**Anionic phospholipids and sulfatides in spinal cord of control mice**

Spinal cord was taken from Cre-negative CST-floxed mice of both sexes, which serve as controls in a study of adult-onset sulfatide deficiency. Lipids were analysed by shotgun lipidomics in negative ion mode, which detects PS, PI, PA, PG, cardiolipin, BMP and sulfatides (listed as SHexCer).

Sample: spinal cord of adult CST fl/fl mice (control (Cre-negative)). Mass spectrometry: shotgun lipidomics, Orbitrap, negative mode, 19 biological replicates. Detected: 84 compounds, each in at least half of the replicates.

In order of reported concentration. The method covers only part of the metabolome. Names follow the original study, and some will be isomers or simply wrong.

1. PS 18:0_18:1
2. SHexCer 18:1;O2/24:1
3. PS 18:0_18:2
4. PS 18:0_22:6
5. PS 18:0_20:1
6. PS 18:0_20:4
7. PI 18:0_20:4
8. SHexCer 18:1;O2/24:0
9. PA 16:0_18:1
10. PS 18:0_20:2
11. PA 18:0_18:1
12. PS 20:0_20:4 or PS 18:0_22:4
13. PS 20:0_20:1 or PS 18:0_22:1
14. PI 16:0_18:1
15. PS 20:0_20:2 or PS 18:0_22:2
16. PA 18:0_18:2 or PA 18:1_18:1
17. PA 18:0_20:4
18. SHexCer 18:1;O2/22:0;O
19. SHexCer 18:1;O2/25:0 or SHexCer 18:1;O2/24:1;O
20. SHexCer 18:1;O2/24:0;O
21. PS 16:0_18:1
22. PS 22:6_22:6
23. PS 20:0_22:2
24. CL 18:1_18:1_18:1_18:1
25. PI 16:1_20:4
26. PI 18:1_20:4
27. SHexCer 18:1;O2/23:0
28. SHexCer 18:1;O2/22:1;O
29. PI 18:0_22:6
30. SHexCer 18:1;O2/24:2
31. PG 16:0/18:1
32. PS 18:1_20:4
33. SHexCer 18:0;O2/24:0
34. PA 18:0_20:2
35. PI 18:2_20:4 or PI 16:0_22:6
36. CL 18:2_18:2_18:2_20:2
37. CL 22:6_18:1_18:1_18:1 or CL 20:4_20:3_18:1_18:1
38. PA 18:0_20:1
39. CL 18:1_18:2_18:2_20:2
40. CL 18:2_18:2_20:2_22:6 or CL 18:1_18:2_20:3_22:6
41. CL 20:4/18:2/18:1/16:0 or CL 20:4/18:1/18:1/16:1
42. SHexCer 18:1;O2/25:1
43. SHexCer 18:1;O2/24:2;O
44. CL 20:4_20:4_18:1_18:1
45. CL 18:2_18:2_18:2_20:3
46. PS P-18:0/18:1
47. CL 72:5
48. BMP 22:6_22:6
49. CL 18:2_18:1_18:1_18:1
50. PS 18:1_22:6
51. CL 18:1/18:1/18:1/16:1 or CL 18:2/18:1/18:1/16:0
52. PS 20:0_22:4
53. PS P-18:0/18:2
54. PI 18:0_18:1
55. PG 18:1/18:1
56. PS 22:4_22:0
57. CL 20:4/18:2/18:1/16:1
58. PI 18:0_18:2
59. PG 16:0/16:0
60. CL 18:1/18:1/18:1/16:0 or CL 18:0/18:1/18:1/16:1
61. PS 20:1_22:6
62. CL 18:2_18:2_18:2_20:4
63. PA 18:0_22:4
64. PA 16:0_18:2
65. PA 16:0_16:0
66. PI 16:0/16:0
67. PA 16:0_16:1
68. PG 18:0/18:1
69. BMP 18:0_20:4
70. CL 20:4_18:1_18:1_18:0 or CL 20:3_18:1_18:1_18:1
71. PA P-18:0/20:4
72. PI 16:0_18:2
73. PI 18:1_22:6
74. CL 18:2_18:2_20:1_22:6 or CL 18:1_18:2_20:2_22:6
75. CL 20:4/18:1/16:1/16:0 or CL 18:2/18:2/18:1/16:1
76. PI 18:0_22:4
77. PI P-18:0/20:4
78. PG 18:2/18:2
79. BMP 18:2_20:4 or BMP 16:0_22:6
80. BMP 18:1_22:6
81. MLCL 18:1_18:1_18:1
82. MLCL 18:1_18:1_22:6
83. CL 18:1/18:1/16:1/16:1
84. MLCL 18:2_18:2_20:3 or MLCL 18:2_18:1_20:4

PS 18:0/18:1 ranks highest and sulfatide 24:1 comes second. This pattern fits spinal cord, which is dominated by white matter and is rich in myelin lipids with monounsaturated and very long chains.